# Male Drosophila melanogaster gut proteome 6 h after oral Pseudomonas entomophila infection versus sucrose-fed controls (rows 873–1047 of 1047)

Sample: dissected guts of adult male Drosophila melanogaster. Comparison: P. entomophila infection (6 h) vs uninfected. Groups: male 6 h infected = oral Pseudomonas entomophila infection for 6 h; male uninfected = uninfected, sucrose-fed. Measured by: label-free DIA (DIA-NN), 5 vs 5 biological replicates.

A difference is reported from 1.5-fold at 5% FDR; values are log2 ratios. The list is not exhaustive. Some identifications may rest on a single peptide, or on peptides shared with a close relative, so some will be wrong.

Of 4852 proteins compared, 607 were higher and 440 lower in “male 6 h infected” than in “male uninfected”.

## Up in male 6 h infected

| Gene | Protein name | Log2 fold change | Replicates agreeing |
| --- | --- | --- | --- |
| rhea | Rhea, isoform B | +0.7 | 5/5 |
| Prosalpha5 | Proteasome subunit alpha type-5 | +0.7 | 5/5 |
| CT19744 | Uncharacterized protein, isoform B | +0.7 | 5/5 |
| Ifrd1 | Interferon-related developmental regulator 1 | +0.7 | 5/5 |
| CIAPIN1 | Anamorsin homolog | +0.7 | 5/5 |
| GstE13 | Glutathione S transferase E13, isoform A | +0.7 | 5/5 |
| Srlp | LP03547p | +0.7 | 5/5 |
| mEFTu1 | Elongation factor Tu | +0.7 | 5/5 |
| Rm62/bel | ATP-dependent RNA helicase p62 | +0.7 | 5/5 |
| CLIP-190 | Restin homolog | +0.7 | 5/5 |
| Fmo-2 | Flavin-containing monooxygenase | +0.7 | 5/5 |
| CG3884-RB | IP19903p | +0.7 | 5/5 |
| Tnpo | Transportin-1 | +0.7 | 5/5 |
| Dmel\CG1674 | Uncharacterized protein, isoform L | +0.7 | 5/5 |
| Dmel\CG32719 | DUF4729 domain-containing protein | +0.7 | 5/5 |
| Dmel\CG17597 | Sterol carrier protein 2 | +0.7 | 5/5 |
| Dmel\CG12567 | LD01937p | +0.7 | 5/5 |
| Acbp8 | LD35087p | +0.7 | 5/5 |
| Dmel\CG10562 | GH10454p | +0.7 | 5/5 |
| Damm | Daydream | +0.7 | 5/5 |
| AdSL | Adenylosuccinate lyase | +0.7 | 5/5 |
| Yqy | SD10554p | +0.7 | 5/5 |
| ATPsynO | ATP synthase subunit O, mitochondrial | +0.7 | 5/5 |
| Syx6 | HL02043p | +0.7 | 5/5 |
| Prosalpha6 | Proteasome subunit alpha type-1 | +0.7 | 5/5 |
| Dmel\CG14721 | Thiamine diphosphokinase | +0.7 | 5/5 |
| cN-IIIB | 7-methylguanosine phosphate-specific 5'-nucleotidase | +0.7 | 5/5 |
| Rpt3 | 26S proteasome regulatory complex subunit p48A | +0.7 | 5/5 |
| Dmel\CG1983 | Pyridoxal phosphate homeostasis protein | +0.7 | 5/5 |
| Acaa | HL08109p | +0.7 | 5/5 |
| DIP2 | Disco-interacting protein 2 | +0.7 | 5/5 |
| TrpRS | Tryptophan--tRNA ligase | +0.7 | 5/5 |
| Spn42Dc | Serpin 42Dc, isoform A | +0.7 | 5/5 |
| MetRS | Methionine--tRNA ligase, cytoplasmic | +0.7 | 5/5 |
| Ptcd3 | Small ribosomal subunit protein mS39 | +0.7 | 5/5 |
| GstD2 | Glutathione S-transferase D2 | +0.7 | 5/5 |
| Smurf | E3 ubiquitin-protein ligase Smurf1 | +0.7 | 4/4 |
| ima | LD36653p | +0.7 | 5/5 |
| l(2)gl | Lethal(2) giant larvae protein | +0.7 | 5/5 |
| Usp16-45 | Ubiquitin carboxyl-terminal hydrolase 16/45 | +0.7 | 5/5 |
| Cyp12e1 | Probable cytochrome P450 12e1, mitochondrial | +0.7 | 5/5 |
| Dredd | Caspase-8 | +0.7 | 5/5 |
| Fntb | Protein farnesyltransferase subunit beta | +0.7 | 5/5 |
| veli | Protein lin-7 homolog | +0.7 | 5/5 |
| Dmel\CG6984 | Enoyl-CoA hydratase domain-containing protein 3, mitochondrial | +0.7 | 5/5 |
| Nup98-96 | Nuclear pore complex protein Nup98-Nup96 | +0.7 | 5/5 |
| CG9286 | Protein BCCIP homolog | +0.6 | 5/5 |
| Glyctk | Glycerate kinase | +0.6 | 5/5 |
| Dmel\CG11771 | LD37516p | +0.6 | 5/5 |
| Dmel\CG6908 | Uncharacterized protein, isoform A | +0.6 | 5/5 |
| Taldo | Probable transaldolase | +0.6 | 5/5 |
| CG17683 | Probable cytosolic Fe-S cluster assembly factor CG17683 | +0.6 | 5/5 |
| Rpt1 | 26S proteasome regulatory subunit 7 | +0.6 | 5/5 |
| Pmm2 | Phosphomannomutase | +0.6 | 5/5 |
| Dmel\CG12868 | IP04230p | +0.6 | 5/5 |
| Egm | Complex I assembly factor Egm, mitochondrial | +0.6 | 5/5 |
| CG3760 | Protein CDV3 homolog | +0.6 | 5/5 |
| Oat | Ornithine aminotransferase, mitochondrial | +0.6 | 5/5 |
| Rpn6 | 26S proteasome non-ATPase regulatory subunit 11 | +0.6 | 5/5 |
| Ugt37D1 | FI03416p | +0.6 | 5/5 |
| eIF2Bbeta | EG:100G10.3 protein | +0.6 | 5/5 |
| fau | Protein anoxia up-regulated | +0.6 | 5/5 |
| GstO3 | Glutathione S transferase O3 | +0.6 | 5/5 |
| CG33331 | Phosphatidate cytidylyltransferase, mitochondrial | +0.6 | 5/5 |
| Ak1 | Adenylate kinase 1 | +0.6 | 5/5 |
| CG7083 | PHAF1 protein CG7083 | +0.6 | 5/5 |
| Ogdh | Oxoglutarate dehydrogenase (succinyl-transferring) | +0.6 | 5/5 |
| sw | Cytoplasmic dynein 1 intermediate chain | +0.6 | 5/5 |
| Dmel\CG17224 | FI09636p | +0.6 | 5/5 |
| capt | Adenylyl cyclase-associated protein | +0.6 | 5/5 |
| Sumo | Small ubiquitin-related modifier | +0.6 | 5/5 |
| alphaSnap | Alpha-soluble NSF attachment protein | +0.6 | 5/5 |
| Idh3g | Isocitrate dehydrogenase (NAD(+)) 3 non-catalytic subunit gamma, isoform A | +0.6 | 5/5 |
| r-l | Uridine 5'-monophosphate synthase | +0.6 | 5/5 |
| Dmel\CG8839 | LD05247p | +0.6 | 5/5 |
| Dmel\CG10194 | GH04973p | +0.6 | 5/5 |
| Dmel\CG11980 | RE51612p | +0.6 | 5/5 |
| Dmel\CG8665 | 10-formyltetrahydrofolate dehydrogenase | +0.6 | 5/5 |
| rdog | LD17001p | +0.6 | 5/5 |
| Drp1 | Dynamin-1-like protein | +0.6 | 5/5 |
| Vinc | Vinculin | +0.6 | 5/5 |
| Pdi | Protein disulfide-isomerase | +0.6 | 5/5 |
| Ttc19 | Tetratricopeptide repeat protein 19 homolog, mitochondrial | +0.6 | 5/5 |
| Hydr1 | Alpha/beta hydrolase 1, isoform A | +0.6 | 5/5 |
| Dmel\CG3704 | GPN-loop GTPase | +0.6 | 5/5 |
| ClpX | Caseinolytic protease chaperone subunit, isoform C | +0.6 | 5/5 |
| bur | GMP synthase (glutamine-hydrolyzing) | +0.6 | 5/5 |
| kst | Karst, isoform E | +0.6 | 5/5 |
| pea/Dhx15 | ATP-dependent RNA helicase DHX8 | +0.6 | 5/5 |
| Pgk | Phosphoglycerate kinase | +0.6 | 5/5 |
| Twdlbeta | Tweedlebeta | +0.6 | 4/4 |
| Acox57D-p | Acyl-coenzyme A oxidase | +0.6 | 5/5 |
| Dmel\CG32195 | Uncharacterized protein, isoform A | +0.6 | 5/5 |
| SecS | O-phosphoseryl-tRNA(Sec) selenium transferase | +0.6 | 5/5 |
| alpha-KGDHC | Dihydrolipoyllysine-residue succinyltransferase component of 2-oxoglutarate dehydrogenase complex, mitochondrial | +0.6 | 5/5 |
| Tom40 | Mitochondrial import receptor subunit TOM40 homolog 1 | +0.6 | 5/5 |
| Spn55B | SD11922p | +0.6 | 5/5 |
| GstT2 | Glutathione S transferase T2 | +0.6 | 5/5 |
| Srp54 | LD29830p | +0.6 | 5/5 |
| Idh | Isocitrate dehydrogenase | +0.6 | 5/5 |
| Dmel\CG8132 | omega-amidase | +0.6 | 5/5 |
| Nmdmc | Bifunctional methylenetetrahydrofolate dehydrogenase/cyclohydrolase, mitochondrial | +0.6 | 5/5 |
| Cpsf100 | Probable cleavage and polyadenylation specificity factor subunit 2 | +0.6 | 5/5 |
| GckIII | non-specific serine/threonine protein kinase | +0.6 | 5/5 |
| Actn | Alpha-actinin, sarcomeric | +0.6 | 5/5 |
| Tps1 | BcDNA.GH08860 | +0.6 | 5/5 |
| Fs(2)Ket | Importin subunit beta | +0.6 | 5/5 |
| Arc1 | Activity-regulated cytoskeleton associated protein 1 | +0.6 | 5/5 |
| sgl | UDP-glucose 6-dehydrogenase | +0.6 | 5/5 |
| mRpS9 | Mitochondrial ribosomal protein S9 | +0.6 | 5/5 |
| Dmel\CG8607 | Uncharacterized protein | +0.6 | 5/5 |
| Cdc42 | Cdc42 homolog | +0.6 | 5/5 |
| Mitofilin | MICOS complex subunit Mic60 | +0.6 | 5/5 |
| Nph | GEO09167p1 | +0.6 | 5/5 |
| mRpS7 | Small ribosomal subunit protein uS7m | +0.6 | 5/5 |
| Cyp12c1 | Probable cytochrome P450 12c1, mitochondrial | +0.6 | 5/5 |
| dare | NADPH:adrenodoxin oxidoreductase, mitochondrial | +0.6 | 5/5 |
| Dcp-1 | Caspase-1 | +0.6 | 5/5 |
| Spg7 | Paraplegin, isoform A | +0.6 | 5/5 |
| Dmel\CG17544 | Acyl-coenzyme A oxidase | +0.6 | 5/5 |
| flw | Serine/threonine-protein phosphatase beta isoform | +0.6 | 5/5 |

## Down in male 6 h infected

| Gene name | Protein name | Log2 fold change | Replicates agreeing |
| --- | --- | --- | --- |
| mat1 | ATP synthase subunit C lysine N-methyltransferase | -0.6 | 5/5 |
| CG4646 | UPF0587 protein CG4646 | -0.6 | 5/5 |
| Dmel\CG7458 | FI24011p1 | -0.6 | 5/5 |
| RpL35 | 60S ribosomal protein L35 | -0.6 | 5/5 |
| COX4 | Cytochrome c oxidase subunit 4 | -0.6 | 5/5 |
| Lerp | Lysosomal enzyme receptor protein, isoform E | -0.6 | 5/5 |
| RpL38 | Large ribosomal subunit protein eL38 | -0.6 | 5/5 |
| Rab10 | LD39986p | -0.6 | 5/5 |
| Tctp | Translationally-controlled tumor protein homolog | -0.6 | 5/5 |
| Mdr50 | ABC-type xenobiotic transporter | -0.6 | 5/5 |
| Msr-110 | Msr-110, isoform C | -0.6 | 5/5 |
| ric8a | Chaperone Ric-8 | -0.6 | 5/5 |
| ytr | U4/U6.U5 small nuclear ribonucleoprotein 27 kDa protein | -0.6 | 5/5 |
| cPges | Cytosolic Prostaglandin E synthase | -0.6 | 5/5 |
| Ctr1B | Copper transport protein | -0.6 | 5/5 |
| Dmel\CG1208 | Uncharacterized protein, isoform C | -0.6 | 5/5 |
| mim | Missing-in-metastasis, isoform F | -0.6 | 5/5 |
| BP1079 | GEO11132p1 | -0.6 | 5/5 |
| CG32500 | NFU1 iron-sulfur cluster scaffold homolog, mitochondrial | -0.6 | 5/5 |
| Hexo1 | Beta-N-acetylhexosaminidase | -0.6 | 5/5 |
| Dmel\CG4115 | LD12305p | -0.6 | 5/5 |
| Noa36 | Zinc finger protein 330 homolog | -0.6 | 5/5 |
| RpL27A | Large ribosomal subunit protein uL15 | -0.6 | 5/5 |
| Dmel\CG6180 | GH25425p | -0.6 | 5/5 |
| RpS23 | Small ribosomal subunit protein uS12 | -0.6 | 5/5 |
| His2B | Histone H2B | -0.6 | 5/5 |
| Dmel\CG7728 | LD38375p | -0.6 | 5/5 |
| sel | Protein seele | -0.6 | 5/5 |
| Pde1c | Dual specificity calcium/calmodulin-dependent 3',5'-cyclic nucleotide phosphodiesterase 1 | -0.6 | 5/5 |
| Dmel\CG3841 | Carboxylic ester hydrolase | -0.6 | 5/5 |
| Nazo | Protein Nazo | -0.6 | 5/5 |
| Secp43 | tRNA selenocysteine-associated protein 1 | -0.6 | 5/5 |
| CG5021 | Uncharacterized Golgi apparatus membrane protein-like protein CG5021 | -0.6 | 5/5 |
| x16 | Serine/arginine-rich splicing factor x16 | -0.6 | 5/5 |
| Snx3 | Sorting nexin-3 | -0.6 | 5/5 |
| RpL24-like | Probable ribosome biogenesis protein RLP24 | -0.6 | 5/5 |
| Srg2 | GH19118p | -0.6 | 5/5 |
| RpL24 | Large ribosomal subunit protein eL24 | -0.6 | 5/5 |
| RpL14 | Large ribosomal subunit protein eL14 | -0.6 | 5/5 |
| Vps24 | GH14561p | -0.6 | 5/5 |
| ND-MLRQ | GEO09626p1 | -0.6 | 5/5 |
| PDZ-GEF | Dizzy isoform AII | -0.6 | 5/5 |
| BcDNA:RE40923 | RE40923p | -0.6 | 5/5 |
| Dmel\CG44014 | Uncharacterized protein | -0.6 | 5/5 |
| Tcs6 | L antigen family member 3 | -0.6 | 4/5 |
| Clc | Clathrin light chain | -0.6 | 5/5 |
| Dmel\CG5973 | HL01515p | -0.6 | 5/5 |
| dmGlut | Dietary and metabolic glutamate transporter | -0.6 | 5/5 |
| slif | LD37241p | -0.6 | 5/5 |
| Dmel\CG42371 | GH19557p | -0.6 | 5/5 |
| ND-19 | NADH dehydrogenase [ubiquinone] 1 alpha subcomplex subunit 8 | -0.6 | 5/5 |
| Oatp33Ea | Solute carrier organic anion transporter family member | -0.6 | 5/5 |
| Dmel\CG17855 | IP09645p | -0.6 | 5/5 |
| Lnpk | Endoplasmic reticulum junction formation protein lunapark | -0.6 | 5/5 |